## Proteome of non-tumorous liver cell pellets from human hepatocellular carcinoma patients (1 to 197 of 5146)

Adjacent non-tumorous liver tissue was taken from patients undergoing resection for hepatocellular carcinoma, enzymatically dissociated, and passed through a Ficoll gradient. Mononuclear immune cells were removed from the top of the gradient. The pellet, which holds hepatocytes and stromal cells, was analysed by label-free mass spectrometry.

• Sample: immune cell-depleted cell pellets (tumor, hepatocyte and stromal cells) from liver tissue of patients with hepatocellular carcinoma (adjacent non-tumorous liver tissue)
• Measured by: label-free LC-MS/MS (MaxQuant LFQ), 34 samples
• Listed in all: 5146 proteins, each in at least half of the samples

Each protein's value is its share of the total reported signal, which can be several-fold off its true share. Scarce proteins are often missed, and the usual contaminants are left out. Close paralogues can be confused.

| rank | gene | protein | amount (ppm) |
| --- | --- | --- | --- |
| 1 | CPS1 | Carbamoyl-phosphate synthase [ammonia], mitochondrial | 34000 |
| 2 | HBB | Hemoglobin subunit beta | 26000 |
| 3 | ALB | Albumin | 20000 |
| 4 | HBA1 | Hemoglobin subunit alpha | 18000 |
| 5 | ADH1B | All-trans-retinol dehydrogenase [NAD(+)] ADH1B | 17000 |
| 6 | CES1 | Liver carboxylesterase 1 | 10000 |
| 7 | ACTG1 | Actin, cytoplasmic 2 | 9900 |
| 8 | ALDH2 | Aldehyde dehydrogenase, mitochondrial | 9400 |
| 9 | EPHX1 | Epoxide hydrolase 1 | 7900 |
| 10 | GSTA1 | Glutathione S-transferase A1 | 7800 |
| 11 | HMGCS2 | Hydroxymethylglutaryl-CoA synthase, mitochondrial | 7500 |
| 12 | ALDOB | Fructose-bisphosphate aldolase B | 7300 |
| 13 | DCXR | L-xylulose reductase | 7200 |
| 14 | GLUD1 | Glutamate dehydrogenase 1, mitochondrial | 6900 |
| 15 | FABP1 | Fatty acid-binding protein, liver | 6400 |
| 16 | ADH4 | All-trans-retinol dehydrogenase [NAD(+)] ADH4 | 6100 |
| 17 | KRT18 | Keratin, type I cytoskeletal 18 | 5600 |
| 18 | ECHS1 | Enoyl-CoA hydratase, mitochondrial | 5300 |
| 19 | FASN | Fatty acid synthase | 5300 |
| 20 | UGP2 | UTP--glucose-1-phosphate uridylyltransferase | 5200 |
| 21 | ACAA2 | 3-ketoacyl-CoA thiolase, mitochondrial | 5100 |
| 22 | ATP5F1A | ATP synthase F(1) complex subunit alpha, mitochondrial | 5000 |
| 23 | PCK2 | Phosphoenolpyruvate carboxykinase [GTP], mitochondrial | 4800 |
| 24 | EEF1A1/EEF1A1P5 | Elongation factor 1-alpha 1 | 4800 |
| 25 | P4HB | Protein disulfide-isomerase | 4700 |
| 26 | ATP5F1B | ATP synthase F(1) complex subunit beta, mitochondrial | 4600 |
| 27 | HSPD1 | 60 kDa heat shock protein, mitochondrial | 4500 |
| 28 | ACAT1 | Acetyl-CoA acetyltransferase, mitochondrial | 4500 |
| 29 | CAT | Catalase | 4400 |
| 30 | ACSL1 | Long-chain-fatty-acid--CoA ligase 1 | 4400 |
| 31 | HSP90B1 | Endoplasmin | 4200 |
| 32 | EHHADH | Peroxisomal bifunctional enzyme | 4200 |
| 33 | AGXT | Alanine--glyoxylate aminotransferase | 4000 |
| 34 | GAPDH | Glyceraldehyde-3-phosphate dehydrogenase | 4000 |
| 35 | ASS1 | Argininosuccinate synthase | 3900 |
| 36 | H4C1 | Histone H4 | 3800 |
| 37 | IDH2 | Isocitrate dehydrogenase [NADP], mitochondrial | 3800 |
| 38 | ALDH1A1 | Aldehyde dehydrogenase 1A1 | 3800 |
| 39 | ALDH6A1 | Methylmalonate-semialdehyde/malonate-semialdehyde dehydrogenase [acylating], mitochondrial | 3600 |
| 40 | GOT2 | Aspartate aminotransferase, mitochondrial | 3600 |
| 41 | ALDH4A1 | Delta-1-pyrroline-5-carboxylate dehydrogenase, mitochondrial | 3400 |
| 42 | ANXA6 | Annexin A6 | 3400 |
| 43 | HSD17B4 | Peroxisomal multifunctional enzyme type 2 | 3300 |
| 44 | AKR1C1 | Aldo-keto reductase family 1 member C1 | 3300 |
| 45 | PC | Pyruvate carboxylase, mitochondrial | 3300 |
| 46 | HADHA | Trifunctional enzyme subunit alpha, mitochondrial | 3300 |
| 47 | C3 | Complement C3 | 3200 |
| 48 | H2BC21/H2BC3/H2BC17 | Histone H2B type 2-E | 3200 |
| 49 | ABAT | 4-aminobutyrate aminotransferase, mitochondrial | 3200 |
| 50 | TF | Serotransferrin | 3000 |
| 51 | H2AJ/H2AC14/H2AC12/… | Histone H2A.J | 2900 |
| 52 | ADH1C | Alcohol dehydrogenase 1C | 2800 |
| 53 | PRDX6 | Peroxiredoxin-6 | 2800 |
| 54 | HADHB | Trifunctional enzyme subunit beta, mitochondrial | 2800 |
| 55 | GATM | Glycine amidinotransferase, mitochondrial | 2700 |
| 56 | AGL | Glycogen debranching enzyme | 2700 |
| 57 | MYH9 | Myosin-9 | 2700 |
| 58 | H3C15 | Histone H3.2 | 2700 |
| 59 | KRT8 | Keratin, type II cytoskeletal 8 | 2700 |
| 60 | NNT | NAD(P) transhydrogenase, mitochondrial | 2700 |
| 61 | SORD | Sorbitol dehydrogenase | 2700 |
| 62 | OTC | Ornithine transcarbamylase, mitochondrial | 2700 |
| 63 | ALDH1L1 | Cytosolic 10-formyltetrahydrofolate dehydrogenase | 2600 |
| 64 | PYGL | Glycogen phosphorylase, liver form | 2600 |
| 65 | TUBA1B | Tubulin alpha-1B chain | 2600 |
| 66 | FTCD | Formimidoyltransferase-cyclodeaminase | 2500 |
| 67 | LDHA | L-lactate dehydrogenase A chain | 2500 |
| 68 | PRDX1 | Peroxiredoxin-1 | 2500 |
| 69 | CYP2C9 | Cytochrome P450 2C9 | 2500 |
| 70 | SLC25A5 | ADP/ATP translocase 2 | 2500 |
| 71 | DECR1 | 2,4-dienoyl-CoA reductase [(3E)-enoyl-CoA-producing], mitochondrial | 2500 |
| 72 | COL6A3 | Collagen alpha-3(VI) chain | 2400 |
| 73 | FMO3 | Flavin-containing monooxygenase 3 | 2300 |
| 74 | MDH2 | Malate dehydrogenase, mitochondrial | 2300 |
| 75 | CALR | Calreticulin | 2300 |
| 76 | GRHPR | Glyoxylate reductase/hydroxypyruvate reductase | 2300 |
| 77 | PGM1 | Phosphoglucomutase-1 | 2300 |
| 78 | MTHFD1 | C-1-tetrahydrofolate synthase, cytoplasmic | 2300 |
| 79 | GANAB | Neutral alpha-glucosidase AB | 2200 |
| 80 | SDHA | Succinate dehydrogenase [ubiquinone] flavoprotein subunit, mitochondrial | 2200 |
| 81 | SLC25A13 | Electrogenic aspartate/glutamate antiporter SLC25A13, mitochondrial | 2200 |
| 82 | VIM | Vimentin | 2200 |
| 83 | AOX1 | Aldehyde oxidase | 2200 |
| 84 | SULT2A1 | Sulfotransferase 2A1 | 2100 |
| 85 | PDIA3 | Protein disulfide-isomerase A3 | 2100 |
| 86 | HSD17B13 | 17-beta-hydroxysteroid dehydrogenase 13 | 2100 |
| 87 | CTSD | Cathepsin D | 2100 |
| 88 | TST | Thiosulfate sulfurtransferase | 2000 |
| 89 | HPD | 4-hydroxyphenylpyruvate dioxygenase | 2000 |
| 90 | FGG | Fibrinogen gamma chain | 2000 |
| 91 | A2M | Alpha-2-macroglobulin | 2000 |
| 92 | SCP2 | Sterol carrier protein 2 | 2000 |
| 93 | RDH16 | Retinol dehydrogenase 16 | 2000 |
| 94 | GSTO1 | Glutathione S-transferase omega-1 | 2000 |
| 95 | EEF2 | Elongation factor 2 | 2000 |
| 96 | IGHG1 | Immunoglobulin heavy constant gamma 1 | 2000 |
| 97 | GLYAT | Glycine N-acyltransferase | 2000 |
| 98 | CLTC | Clathrin heavy chain 1 | 2000 |
| 99 | HP | Haptoglobin | 1900 |
| 100 | CRYZ | Quinone oxidoreductase | 1900 |
| 101 | ACTN4 | Alpha-actinin-4 | 1900 |
| 102 | SERPINA1 | Alpha-1-antitrypsin | 1900 |
| 103 | TUBB4B | Tubulin beta-4B chain | 1900 |
| 104 | ENO1 | Alpha-enolase | 1900 |
| 105 | ECH1 | Delta(3,5)-Delta(2,4)-dienoyl-CoA isomerase, mitochondrial | 1900 |
| 106 | ACSM2B | Acyl-coenzyme A synthetase ACSM2B, mitochondrial | 1900 |
| 107 | HBD | Hemoglobin subunit delta | 1900 |
| 108 | DEFA1 | Neutrophil defensin 1 | 1900 |
| 109 | CBR1 | Carbonyl reductase [NADPH] 1 | 1800 |
| 110 | HSPA5 | Endoplasmic reticulum chaperone BiP | 1800 |
| 111 | MAOB | Amine oxidase [flavin-containing] B | 1800 |
| 112 | ARG1 | Arginase-1 | 1800 |
| 113 | CYP2A6 | Cytochrome P450 2A6 | 1800 |
| 114 | AKR1A1 | Aldo-keto reductase family 1 member A1 | 1800 |
| 115 | PEBP1 | Phosphatidylethanolamine-binding protein 1 | 1800 |
| 116 | HSP90AB1 | Heat shock protein HSP 90-beta | 1800 |
| 117 | TKFC | Triokinase/FMN cyclase | 1700 |
| 118 | ACADSB | Short/branched chain specific acyl-CoA dehydrogenase, mitochondrial | 1700 |
| 119 | MTTP | Microsomal triglyceride transfer protein large subunit | 1700 |
| 120 | PRDX3 | Thioredoxin-dependent peroxide reductase, mitochondrial | 1700 |
| 121 | ACADVL | Very long-chain specific acyl-CoA dehydrogenase, mitochondrial | 1700 |
| 122 | RPS27A | Ubiquitin-ribosomal protein eS31 fusion protein | 1700 |
| 123 | APOA1 | Apolipoprotein A-I | 1600 |
| 124 | FBP1 | Fructose-1,6-bisphosphatase 1 | 1600 |
| 125 | CA1 | Carbonic anhydrase 1 | 1600 |
| 126 | VDAC1 | Non-selective voltage-gated ion channel VDAC1 | 1600 |
| 127 | IQGAP2 | Ras GTPase-activating-like protein IQGAP2 | 1600 |
| 128 | IDH1 | Isocitrate dehydrogenase [NADP] cytoplasmic | 1600 |
| 129 | SLC27A5 | Long-chain fatty acid transport protein 5 | 1600 |
| 130 | PGK1 | Phosphoglycerate kinase 1 | 1600 |
| 131 | ETFA | Electron transfer flavoprotein subunit alpha, mitochondrial | 1500 |
| 132 | PFN1 | Profilin-1 | 1500 |
| 133 | ANXA2/ANXA2P2 | Annexin A2 | 1500 |
| 134 | CYP2E1 | Cytochrome P450 2E1 | 1500 |
| 135 | HAO1 | 2-Hydroxyacid oxidase 1 | 1500 |
| 136 | CA2 | Carbonic anhydrase 2 | 1500 |
| 137 | SPTBN1 | Spectrin beta chain, non-erythrocytic 1 | 1500 |
| 138 | ANXA4 | Annexin A4 | 1500 |
| 139 | AKR7A3 | Aldo-keto reductase family 7 member A3 | 1500 |
| 140 | TPI1 | Triosephosphate isomerase | 1500 |
| 141 | MSN | Moesin | 1400 |
| 142 | BDH1 | D-beta-hydroxybutyrate dehydrogenase, mitochondrial | 1400 |
| 143 | PDIA4 | Protein disulfide-isomerase A4 | 1400 |
| 144 | SPTAN1 | Spectrin alpha chain, non-erythrocytic 1 | 1400 |
| 145 | ACO1 | Cytoplasmic aconitate hydratase | 1400 |
| 146 | PRDX2 | Peroxiredoxin-2 | 1400 |
| 147 | HMGCL | Hydroxymethylglutaryl-CoA lyase, mitochondrial | 1400 |
| 148 | GPI | Glucose-6-phosphate isomerase | 1400 |
| 149 | GLDC | Glycine dehydrogenase (decarboxylating), mitochondrial | 1400 |
| 150 | PHB2 | Prohibitin-2 | 1400 |
| 151 | SOD2 | Superoxide dismutase [Mn], mitochondrial | 1400 |
| 152 | CMBL | Carboxymethylenebutenolidase homolog | 1400 |
| 153 | TGM2 | Protein-glutamine gamma-glutamyltransferase 2 | 1400 |
| 154 | C4B | Complement C4-B | 1400 |
| 155 | UGT2B7 | UDP-glucuronosyltransferase 2B7 | 1300 |
| 156 | TUFM | Elongation factor Tu, mitochondrial | 1300 |
| 157 | LMNA | Prelamin-A/C | 1300 |
| 158 | PLEC | Plectin | 1300 |
| 159 | IVD | Isovaleryl-CoA dehydrogenase, mitochondrial | 1300 |
| 160 | BHMT | Betaine--homocysteine S-methyltransferase 1 | 1300 |
| 161 | ALDH3A2 | Aldehyde dehydrogenase family 3 member A2 | 1300 |
| 162 | PPIA | Peptidyl-prolyl cis-trans isomerase A | 1300 |
| 163 | ETFDH | Electron transfer flavoprotein-ubiquinone oxidoreductase, mitochondrial | 1300 |
| 164 | FMO5 | Flavin-containing monooxygenase 5 | 1300 |
| 165 | PSME1 | Proteasome activator complex subunit 1 | 1300 |
| 166 | RPN1 | Dolichyl-diphosphooligosaccharide--protein glycosyltransferase subunit 1 | 1300 |
| 167 | CYP2C8 | Cytochrome P450 2C8 | 1300 |
| 168 | ANXA5 | Annexin A5 | 1300 |
| 169 | SARDH | Sarcosine dehydrogenase, mitochondrial | 1300 |
| 170 | POR | NADPH--cytochrome P450 reductase | 1200 |
| 171 | FGA | Fibrinogen alpha chain | 1200 |
| 172 | FN1 | Fibronectin | 1200 |
| 173 | HADH | Hydroxyacyl-coenzyme A dehydrogenase, mitochondrial | 1200 |
| 174 | COL6A1 | Collagen alpha-1(VI) chain | 1200 |
| 175 | YWHAE | 14-3-3 protein epsilon | 1200 |
| 176 | APOB | Apolipoprotein B-100 | 1200 |
| 177 | ACADS | Short-chain specific acyl-CoA dehydrogenase, mitochondrial | 1200 |
| 178 | ETFB | Electron transfer flavoprotein subunit beta | 1200 |
| 179 | SELENBP1 | Methanethiol oxidase | 1200 |
| 180 | HSP90AA1 | Heat shock protein HSP 90-alpha | 1200 |
| 181 | LGALS4 | Galectin-4 | 1200 |
| 182 | ADH1A | Alcohol dehydrogenase 1A | 1200 |
| 183 | GOT1 | Aspartate aminotransferase, cytoplasmic | 1200 |
| 184 | ALDH7A1 | Alpha-aminoadipic semialdehyde dehydrogenase | 1200 |
| 185 | CYB5A | Cytochrome b5 | 1100 |
| 186 | BLVRB | Flavin reductase (NADPH) | 1100 |
| 187 | ATP5F1C | ATP synthase F(1) complex subunit gamma, mitochondrial | 1100 |
| 188 | UGT2B15 | UDP-glucuronosyltransferase 2B15 | 1100 |
| 189 | NADK2 | NAD kinase 2, mitochondrial | 1100 |
| 190 | FLNA | Filamin-A | 1100 |
| 191 | SLC25A3 | Solute carrier family 25 member 3 | 1100 |
| 192 | SULT1A1 | Sulfotransferase 1A1 | 1100 |
| 193 | MTCH2 | Mitochondrial carrier homolog 2 | 1100 |
| 194 | CPT2 | Carnitine O-palmitoyltransferase 2, mitochondrial | 1100 |
| 195 | HSD17B10 | 3-hydroxyacyl-CoA dehydrogenase type-2 | 1100 |
| 196 | CYP3A4 | Cytochrome P450 3A4 | 1100 |
| 197 | ALDH9A1 | 4-trimethylaminobutyraldehyde dehydrogenase | 1100 |

Hepatocyte metabolism dominates, led by the urea-cycle enzyme CPS1, with albumin, alcohol and aldehyde dehydrogenases, ketogenic HMGCS2 and liver fatty acid-binding protein also near the top. Hemoglobin chains rank high, reflecting red blood cells, which sediment into the Ficoll pellet along with the tissue cells. The tissue comes from livers of cancer patients, often with viral or metabolic liver disease, so it is not healthy liver.